C11orf98 (Uncharacterized protein C11orf98), Homo sapiens (entries 1 to 271 of 542)

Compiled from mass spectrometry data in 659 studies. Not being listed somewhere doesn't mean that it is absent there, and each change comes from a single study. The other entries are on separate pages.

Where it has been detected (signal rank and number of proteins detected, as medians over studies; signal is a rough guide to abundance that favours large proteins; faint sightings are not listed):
* SW1463 cells	no. 310 of 8600 (1 study)
* LS174T cells	no. 350 of 6000 (1 study)
* EGI-1 cells	no. 480 of 5800 (1 study)
* HSC-6 cells	no. 460 of 3200 (1 study)
* Flp-In T-REx 293 cells	no. 750 of 8300 (1 study)
* SK-MEL-2 cells	no. 740 of 6600 (1 study)
* pancreatic cancer cells	no. 830 of 7000 (2 studies, 750 to 910)
* double-positive cells	no. 780 of 5800 (1 study)
* neurons	no. 810 of 5800 (1 study)
* iPSC-derived dopaminergic neurons	no. 1000 of 8800 (1 study)
* MFM223 and MDA-MB-231 cells	no. 930 of 6900 (1 study)
* KM12 cells	no. 850 of 5500 (2 studies, 590 to 1100)
* HT-29 cells	no. 1000 of 7500 (5 studies, 880 to 2000)
* hematopoietic stem cells	no. 750 of 3500 (1 study)
* EA.hy926 cells	no. 1200 of 7900 (2 studies, 1100 to 1200)
* pluripotent stem cells	no. 980 of 5600 (1 study)
* SK-MEL-147 cells	no. 1200 of 8000 (1 study)
* A2780 cells	no. 1200 of 7600 (2 studies, 940 to 1400)
* imBMEP-A cells	no. 800 of 3500 (1 study)
* LPS141 cells	no. 1100 of 6600 (1 study)
* CD8+ T cells	no. 760 of 2900 (1 study)
* PSN1 cells	no. 1300 of 8900 (1 study)
* LNCaP AI cells	no. 1200 of 6700 (1 study)
* colon cancer cells	no. 1100 of 6100 (1 study)
* SQ20B cells	no. 830 of 3200 (1 study)
* SK-N-BE(2)-C cells	no. 1000 of 4700 (1 study)
* SCC-25 cells	no. 840 of 3300 (1 study)
* CD8+ CAR-T cells	no. 1200 of 6400 (1 study)
* NT2 cells	no. 1200 of 6100 (2 studies, 840 to 1500)
* SNU-423 cells	no. 1200 of 6600 (1 study)
* A375R cells	no. 1100 of 5600 (1 study)
* trophectoderm-like cells	no. 1400 of 8600 (1 study)
* SK-MEL-239 cells	no. 1100 of 4700 (1 study)
* iPSC-derived midbrain progenitor cells	no. 1300 of 6700 (1 study)
* OE33 cells	no. 1200 of 5500 (1 study)
* induced pluripotent stem cells	no. 1400 of 7500 (16 studies, middle half 1100 to 3100)
* BLM cells	no. 1500 of 7700 (1 study)
* SW480 cells	no. 1500 of 7400 (6 studies, 1000 to 2100)
* brain endothelial cells	no. 1600 of 8500 (1 study)
* K562 cells	no. 1300 of 6200 (16 studies, middle half 1000 to 1700)
* melanoma tumor	no. 900 of 2700 (1 study)
* CD4+ T cells	no. 1500 of 7700 (3 studies, 1400 to 3100)
* lymphoma cell lines	no. 1700 of 9100 (1 study)
* AC16 cells (Homo sapiens with Severe acute respiratory syndrome coronavirus 2)	no. 1200 of 4400 (1 study)
* AMO-1 cells	no. 1100 of 3900 (2 studies, 790 to 1400)
* jejunal enteroids	no. 1500 of 6700 (1 study)
* HAP1 cells	no. 1500 of 7100 (9 studies, middle half 1300 to 2500)
* LNCaP cells	no. 1500 of 6600 (3 studies, 1400 to 2600)
* NCI-H23 cells	no. 1400 of 5400 (2 studies, 750 to 2000)
* NCI-H1975 cells	no. 1600 of 7900 (1 study)
* embryoid bodies	no. 1600 of 7200 (1 study)
* prostate cancer cells	no. 1700 of 8400 (2 studies, 730 to 2700)
* intrahepatic cholangiocarcinoma cell lines	no. 970 of 2700 (1 study)
* RKO cells	no. 1400 of 5200 (7 studies, 1200 to 2500)
* LS1034 cells	no. 1700 of 7900 (1 study)
* JSQ-3 cells	no. 1100 of 3300 (1 study)
* NCI-H2030 cells	no. 1400 of 5600 (2 studies, 1100 to 1800)
* kidney endothelial cells	no. 1800 of 8500 (1 study)
* iPSC-derived cardiomyocyte differentiation culture	no. 1300 of 4400 (1 study)
* Ramos cells	no. 1400 of 5500 (4 studies, 1300 to 2800)
* H441 cells	no. 1700 of 7700 (2 studies, 1600 to 1900)
* lung adenocarcinoma cells	no. 1700 of 7100 (2 studies, 980 to 2300)
* SW620 cells	no. 1600 of 6800 (3 studies, 1200 to 2200)
* Flp-In 293 cells	no. 1700 of 7700 (1 study)
* PEO1 cells	no. 1600 of 6300 (1 study)
* cultured cancer cells	no. 1800 of 8300 (1 study)
* MCF7 and T47D cells	no. 1700 of 7400 (1 study)
* patient-derived tumoroids	no. 1600 of 6600 (1 study)
* OVCAR-8 cells	no. 1600 of 6000 (3 studies, 1000 to 3700)
* prostate cancer organoids	no. 1700 of 7100 (1 study)
* OMM2.3 cells	no. 1200 of 3300 (1 study)
* lung endothelial cells	no. 1900 of 8500 (1 study)
* aortic endothelial cells	no. 1900 of 8600 (1 study)
* MV4-11 cells	no. 1700 of 6700 (3 studies, 1700 to 4000)
* neural stem cells	no. 1900 of 8400 (2 studies, 1600 to 2200)
* SK-BR-3 cells	no. 1600 of 5600 (3 studies, 440 to 3600)
* HT-1080 cells	no. 1800 of 6600 (4 studies, 1000 to 3600)
* HCT116 cells	no. 1700 of 6100 (22 studies, middle half 1300 to 2200)
* neural progenitor cells	no. 1900 of 7300 (3 studies, 760 to 2700)
* KCNR cells	no. 2000 of 8700 (1 study)
* KM12L4a cells	no. 1600 of 5600 (1 study)
* AC16 cells	no. 1800 of 6500 (2 studies, 940 to 2600)
* OVCAR-3 cells	no. 2100 of 8700 (2 studies, 1900 to 2200)
* A431 cells	no. 2000 of 7900 (3 studies, 1400 to 2100)
* VL-17A cells	no. 1700 of 6100 (1 study)
* ChiPS4 cells	no. 1400 of 3900 (1 study)
* bone marrow plasma cells	no. 1400 of 3900 (1 study)
* HEL cells	no. 1700 of 5500 (1 study)
* T cells	no. 1600 of 4800 (4 studies, 990 to 2900)
* MM.1S cells	no. 1900 of 6900 (4 studies, 1300 to 3800)
* A375 cells	no. 1800 of 6000 (13 studies, middle half 1400 to 2100)
* KM12C cells	no. 1900 of 6800 (1 study)
* HEK293 Flp-In cells	no. 2100 of 8400 (1 study)
* osteosarcoma cells	no. 1900 of 7100 (1 study)
* embryonic stem cells	no. 1900 of 7100 (6 studies, 1100 to 2800)
* Hep3B2.1-7 cells	no. 1900 of 6600 (1 study)
* induced hepatocytes	no. 1800 of 5900 (1 study)
* giant cell tumor of bone cells	no. 2000 of 7000 (1 study)
* breast cell lines	no. 1100 of 2300 (1 study)
* MEG-01 cells	no. 2000 of 7300 (2 studies, 1700 to 2300)
* T-REx-293 cells	no. 2000 of 7100 (2 studies, 1100 to 2800)
* MD55A3 cells	no. 2100 of 7700 (1 study)
* gastric cancer cell lines	no. 2000 of 7500 (1 study)
* H1299 cells	no. 2000 of 7500 (2 studies, 870 to 3200)
* blastocyst	no. 1800 of 5800 (1 study)
* QBI-293 cells	no. 2000 of 7000 (1 study)
* spleen	no. 1400 of 3200 (1 study)
* Huh7 cells	no. 2000 of 7400 (9 studies, middle half 1700 to 2400)
* KM12SM cells	no. 1900 of 6700 (1 study)
* MCF10A cells	no. 1900 of 6300 (7 studies, 1200 to 3400)
* SW1990 cells	no. 2000 of 7000 (1 study)
* BE(2)-C cells	no. 1800 of 5400 (2 studies, 1600 to 1900)
* EBC-1 cells	no. 2000 of 7100 (1 study)
* NCI-H292 cells	no. 1900 of 6000 (1 study)
* HepG2 cells	no. 2100 of 7800 (12 studies, middle half 1400 to 2800)
* DU145 cells	no. 1900 of 6200 (2 studies, 1800 to 2000)
* T-ALL cells	no. 2100 of 7500 (1 study)
* mobilized peripheral blood CD34+ cells	no. 2200 of 8300 (1 study)
* liver endothelial cells	no. 2300 of 8400 (1 study)
* BEAS-2B cells	no. 1800 of 5100 (2 studies, 1300 to 2300)
* Huh7 cells (Homo sapiens with Severe acute respiratory syndrome coronavirus 2)	no. 1900 of 5900 (2 studies, 1500 to 2300)
* Jurkat cells	no. 1900 of 6000 (12 studies, middle half 1300 to 2200)
* TT cells	no. 2300 of 8100 (1 study)
* melanoma	no. 2200 of 7300 (3 studies, 1800 to 5100)
* CD4+CCR6+ T cells	no. 1800 of 5000 (1 study)
* MIA PaCa-2 cells	no. 2000 of 6100 (8 studies, middle half 1500 to 3000)
* HCT-15 cells	no. 1900 of 5900 (2 studies, 1200 to 2700)
* SUM159PT cells	no. 2000 of 6000 (4 studies, 360 to 3300)
* WM239A cells	no. 2200 of 7200 (1 study)
* SeAx cells	no. 1500 of 3500 (1 study)
* MCF7 cells	no. 1900 of 5600 (20 studies, middle half 1000 to 2600)
* MDA-MB-231 cells	no. 1900 of 5100 (25 studies, middle half 1200 to 2800)
* HEK293 cells	no. 2200 of 7000 (34 studies, middle half 1700 to 2900)
* HD-MB03 cells	no. 1700 of 4300 (2 studies, 1300 to 2200)
* blood outgrowth endothelial cells	no. 2400 of 8300 (1 study)
* ERα-CALUX cells	no. 1800 of 4700 (1 study)
* MelJuSo cells	no. 1900 of 5000 (2 studies, 1600 to 2200)
* THP-1 macrophages	no. 2000 of 5500 (5 studies, 1300 to 3700)
* hTERT RPE-1 cells	no. 2400 of 7800 (2 studies, 1000 to 3700)
* bone marrow mesenchymal stem cells	no. 2300 of 7100 (1 study)
* skin organoid epidermis	no. 2300 of 7100 (1 study)
* colon organoids	no. 2300 of 7500 (1 study)
* NBL-S cells	no. 1700 of 3900 (1 study)
* 293T cells (Homo sapiens with Severe acute respiratory syndrome coronavirus 2)	no. 2400 of 7600 (1 study)
* cardiac endothelial cells	no. 2500 of 8400 (1 study)
* RPE1 cells	no. 1800 of 4600 (3 studies, 1700 to 3100)
* leukemic stem/progenitor cells	no. 2400 of 7800 (1 study)
* 293T cells	no. 2400 of 7600 (1 study)
* HLE-B3 cells	no. 1900 of 4600 (1 study)
* GSC456 glioblastoma stem cells	no. 2300 of 7000 (1 study)
* jejunal enterocytes	no. 2200 of 6200 (1 study)
* U2OS cells	no. 2100 of 6000 (10 studies, middle half 1700 to 2600)
* HMC3 cells	no. 2500 of 8100 (2 studies, 2200 to 2800)
* LP-1 cells	no. 2500 of 8100 (1 study)
* NLF cells	no. 1700 of 3600 (1 study)
* GP2d cells	no. 2200 of 6200 (1 study)
* Mast97 cells	no. 2600 of 8700 (1 study)
* DLD-1 cells	no. 2100 of 5600 (6 studies, 1900 to 2500)
* synovial fibroblasts	no. 1300 of 2200 (1 study)
* HEK293T cells	no. 2200 of 5800 (30 studies, middle half 1600 to 2800)
* HMy2.C1R cells	no. 2500 of 7700 (1 study)
* KYSE-270 cells	no. 2600 of 8300 (1 study)
* OV81.2 cells	no. 2400 of 7200 (1 study)
* glioma stem cells	no. 2400 of 7000 (3 studies, 1300 to 3000)
* Hs 578T cells	no. 2100 of 5500 (1 study)
* rectal cancer	no. 1800 of 4000 (1 study)
* HUVEC	no. 2500 of 7500 (4 studies, 1900 to 4300)
* SK-N-SH cells (Homo sapiens with Severe acute respiratory syndrome coronavirus 2)	no. 2000 of 4600 (1 study)
* UM-UC-3 cells	no. 2100 of 5200 (1 study)
* iPSC-derived neurons	no. 2600 of 8100 (3 studies, 2100 to 5100)
* umbilical vein endothelial cells	no. 2200 of 5900 (3 studies, 1800 to 2800)
* jejunal mucosa	no. 2300 of 6400 (1 study)
* SU.86.86 cells	no. 2600 of 7900 (1 study)
* breast tumor	no. 2000 of 4700 (4 studies, 1200 to 3400)
* luminal progenitor cells	no. 2200 of 5800 (1 study)
* MAST109 cells	no. 2700 of 8700 (1 study)
* HBEC3-KT cells	no. 2000 of 4600 (1 study)
* OV231 cells	no. 2500 of 7200 (1 study)
* skin fibroblasts	no. 2100 of 5000 (4 studies, 1900 to 2600)
* SH-SY5Y cells	no. 2600 of 7500 (13 studies, middle half 2000 to 4100)
* H1688 cells	no. 1400 of 2200 (1 study)
* SW480 and SW620 cells	no. 1800 of 3700 (1 study)
* urothelial tumoroids	no. 1900 of 3800 (1 study)
* C-28/I2 cells	no. 1900 of 3800 (1 study)
* LX-2 cells	no. 2600 of 7300 (2 studies, 2200 to 3000)
* SEM cells	no. 2700 of 8100 (1 study)
* 22Rv1 cells	no. 2300 of 6000 (5 studies, 1200 to 2600)
* T47D cells	no. 2300 of 5600 (5 studies, 890 to 3100)
* Panc-1 cells	no. 2500 of 6800 (4 studies, 1000 to 4300)
* IMR-32 cells	no. 1700 of 3200 (1 study)
* monocyte-derived macrophages	no. 2400 of 6300 (2 studies, 2300 to 2500)
* brainstem organoids	no. 1700 of 3000 (1 study)
* coronary artery endothelial cells	no. 2100 of 4800 (2 studies, 1300 to 3000)
* A549 cells	no. 2600 of 6900 (21 studies, middle half 1800 to 3000)
* 1321N1 cells	no. 3200 of 11000 (1 study)
* SK-N-BE(2) cells (Homo sapiens with Human alphaherpesvirus 3)	no. 2300 of 5600 (1 study)
* Panc 10.05 cells	no. 2300 of 5500 (1 study)
* SiHa cells (Homo sapiens with Human papillomavirus type 16)	no. 2000 of 3900 (1 study)
* colorectal adenoma	no. 2300 of 5200 (2 studies, 1700 to 2800)
* dermal fibroblasts	no. 2500 of 6200 (4 studies, 1000 to 3000)
* stem cell-derived islets	no. 2200 of 4700 (1 study)
* urothelial tumor cells	no. 1900 of 3700 (1 study)
* 143B cells	no. 2100 of 4500 (1 study)
* HUVEC-CS cells	no. 2400 of 5900 (1 study)
* SCC61 cells	no. 1800 of 3300 (1 study)
* endothelial colony forming cells	no. 2900 of 8300 (1 study)
* osteoblasts	no. 2700 of 7100 (1 study)
* exocrine pancreas	no. 2400 of 5800 (2 studies, 1900 to 3000)
* Burkitt lymphoma tumor	no. 2200 of 4900 (1 study)
* SD-1 cells	no. 2400 of 5700 (1 study)
* RD cells	no. 2800 of 7700 (2 studies, 2700 to 3000)
* adrenal gland	no. 2700 of 6900 (2 studies, 2400 to 3000)
* MDA-MB-468 cells	no. 2500 of 6200 (4 studies, 1500 to 3900)
* BJ-5ta cells	no. 2600 of 6400 (1 study)
* SK-MEL-28 cells	no. 2700 of 7000 (2 studies, 2000 to 3500)
* Merkel cell carcinoma xenograft tumor (Homo sapiens with Mus musculus)	no. 3400 of 11000 (1 study)
* cerebral organoids	no. 2800 of 7200 (4 studies, 1700 to 4200)
* IMR-90 cells	no. 2900 of 7500 (1 study)
* Calu-3 cells	no. 2900 of 7400 (2 studies, 2300 to 3400)
* low-grade serous ovarian carcinoma cell lines	no. 2500 of 5500 (1 study)
* induced regulatory T cells	no. 2000 of 3500 (1 study)
* OCI-AML3 cells	no. 2200 of 4300 (1 study)
* Kasumi-1 cells	no. 2200 of 4500 (2 studies, 1500 to 2900)
* A549 cells (Homo sapiens with Influenza A virus)	no. 2800 of 7100 (4 studies, 1500 to 3100)
* intermediate monocytes	no. 2200 of 4100 (1 study)
* OPM-2 cells	no. 3100 of 8100 (1 study)
* U-87 MG cells	no. 3000 of 7900 (2 studies, 1200 to 4800)
* tumor pericytes	no. 2600 of 5600 (1 study)
* C3A cells	no. 2000 of 3400 (1 study)
* oral squamous cell carcinoma	no. 2300 of 4600 (1 study)
* olfactory neuroepithelial cells	no. 1900 of 2900 (1 study)
* NCI-H1568 cells	no. 2900 of 7200 (1 study)
* A549-ACE2 cells (Homo sapiens with Severe acute respiratory syndrome coronavirus 2)	no. 2600 of 5700 (3 studies, 1200 to 3800)
* naive T cells	no. 2500 of 5400 (1 study)
* A549-ACE2 cells	no. 2600 of 5700 (3 studies, 1000 to 3300)
* AGS cells	no. 2500 of 5300 (3 studies, 1300 to 3000)
* iPSC-derived astrocytes	no. 2900 of 6800 (4 studies, 1900 to 3600)
* NALM-6 cells	no. 3200 of 8100 (1 study)
* DAOY cells	no. 2900 of 7000 (1 study)
* activated CD4+ T cells	no. 2100 of 3400 (1 study)
* SKOV3-IP1 cells	no. 2800 of 6300 (1 study)
* SK-OV-3 cells	no. 2300 of 4400 (2 studies, 2000 to 2700)
* LS180 cells	no. 3700 of 11000 (1 study)
* HFF-1 cells	no. 2900 of 6500 (2 studies, 2800 to 2900)
* A549 cells (Homo sapiens with Human adenovirus C serotype 5)	no. 2700 of 5600 (1 study)
* SK-N-BE(2) cells	no. 2600 of 5600 (1 study)
* brain organoids (Homo sapiens with Oropouche virus)	no. 2600 of 5200 (1 study)
* liver sinusoidal endothelial cells	no. 2900 of 6800 (1 study)
* Huh7 cells (Homo sapiens with MERS coronavirus)	no. 3000 of 6900 (1 study)
* foreskin fibroblasts	no. 3000 of 7200 (1 study)
* PLB-985 cells	no. 2800 of 5900 (1 study)
* HaCaT cells	no. 2700 of 5800 (5 studies, 560 to 4300)
* HK-2 cells (Homo sapiens with Severe acute respiratory syndrome coronavirus 2)	no. 2400 of 4300 (1 study)
* articular chondrocytes	no. 3100 of 7200 (1 study)
* cholangiocytes	no. 3100 of 7500 (1 study)
* HPNE cells	no. 2600 of 4900 (1 study)
* HPAF-II cells	no. 2600 of 4900 (1 study)
* AsPC-1 cells	no. 2700 of 5300 (2 studies, 2400 to 3000)
* KG-1a cells	no. 2800 of 6000 (1 study)
* OCI-AML2 cells	no. 2700 of 5200 (2 studies, 1700 to 3600)
* MOLT-4 cells	no. 2800 of 5600 (2 studies, 2700 to 2800)
* NCI-H660 cells	no. 3600 of 9500 (1 study)
* hepatic stellate cells	no. 3000 of 6400 (1 study)
* neutrophils	no. 2700 of 5000 (1 study)
* RC-K8 cells	no. 3300 of 7800 (1 study)
* PC-3 cells	no. 3300 of 7500 (4 studies, 1300 to 4500)
* tonsil	no. 2700 of 5000 (1 study)
* AML cells	no. 2900 of 5700 (2 studies, 2800 to 2900)
* colorectal cancer organoids	no. 3000 of 6300 (2 studies, 2600 to 3400)
* ovarian tumor	no. 3400 of 8100 (2 studies, 2800 to 4000)
* fibroblasts	no. 2900 of 5700 (4 studies, 1800 to 4100)